## PDHB (Pyruvate dehydrogenase E1 component subunit beta) in Sus scrofa

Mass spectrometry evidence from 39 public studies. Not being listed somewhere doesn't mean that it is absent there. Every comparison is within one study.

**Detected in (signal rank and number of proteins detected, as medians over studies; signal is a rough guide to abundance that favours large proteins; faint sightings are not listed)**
- left atrium: rank 47 of 5200 (1 study)
- right ventricle: rank 50 of 5000 (1 study)
- left ventricle: rank 56 of 5000 (1 study)
- right atrium: rank 63 of 5200 (1 study)
- sperm: rank 69 of 1700 (1 study)
- heart left ventricle: rank 85 of 2400 (2 studies, 75 to 95)
- sperm: rank 74 of 1500 (2 studies, 51 to 96)
- heart: rank 92 of 2400 (1 study)
- heart: rank 76 of 1400 (1 study)
- cerebral cortex: rank 150 of 4600 (1 study)
- anterior pituitary cells: rank 200 of 6400 (1 study)
- caudate nucleus: rank 190 of 5100 (1 study)
- breast: rank 130 of 2200 (1 study)
- longissimus dorsi muscle: rank 220 of 5100 (1 study)
- skeletal muscle: rank 150 of 1900 (2 studies, 140 to 160)
- bladder urothelium: rank 77 of 490 (1 study)
- pancreatic ductal organoids: rank 350 of 8300 (1 study)
- oocytes: rank 170 of 1700 (1 study)
- granulosa cells: rank 290 of 3700 (2 studies, 68 to 510)
- vocal fold: rank 210 of 1600 (1 study)
- kidney: rank 320 of 3300 (1 study)
- IPEC-J2 cells: rank 270 of 2000 (1 study)
- stomach fundus: rank 320 of 2400 (1 study)
- pancreas: rank 530 of 6500 (2 studies, 460 to 610)
- glomerulus: rank 250 of 1400 (1 study)
- IPEC-J2 cells (Sus scrofa with Salmonella enterica): rank 320 of 2100 (1 study)
- endometrium: rank 550 of 5100 (1 study)
- ileum: rank 470 of 3300 (1 study)
- pituitary gland: rank 660 of 6400 (1 study)
- duodenum: rank 510 of 3500 (1 study)
- airway leukocytes: rank 460 of 2400 (1 study)
- artery: rank 440 of 2100 (1 study)
- stomach pylorus: rank 560 of 3000 (1 study)
- fermented sausage (Sus scrofa with Lactococcus lactis): rank 450 of 1900 (1 study)
- jejunum: rank 610 of 3500 (1 study)
- proximal colon: rank 640 of 3500 (1 study)
- liver: rank 680 of 3700 (2 studies, 440 to 930)
- cecum: rank 670 of 3500 (1 study)
- lung: rank 800 of 4600 (1 study)
- peripheral blood mononuclear cells: rank 630 of 2800 (1 study)
- lung: rank 820 of 4200 (2 studies, 570 to 1100)
- distal colon: rank 740 of 3200 (1 study)
- lung lower lobe: rank 740 of 3200 (1 study)
- lung upper lobe: rank 720 of 2900 (1 study)
- jejunum (Sus scrofa domesticus with Porcine epidemic diarrhea virus): rank 600 of 1300 (1 study)
- jejunum: rank 700 of 1300 (1 study)

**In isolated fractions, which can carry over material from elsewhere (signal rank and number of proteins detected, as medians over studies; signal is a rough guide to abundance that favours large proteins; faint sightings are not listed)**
- liver, microsomes: rank 130 of 1600 (1 study)
- liver, microsomes: rank 150 of 1800 (1 study)
- artery, decellularized extracellular matrix: rank 400 of 2400 (1 study)
- kidney, cytosol: rank 320 of 1600 (1 study)

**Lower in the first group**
- backfat of Ningxiang barrow pigs | 360 days vs 60 days of age | 1.3× (n=3)
- skeletal muscle (tibialis cranialis) of 3.5-month-old pigs | Duchenne muscular dystrophy model (DMD exon 52 deletion) vs wild type | 2.1× (n=3)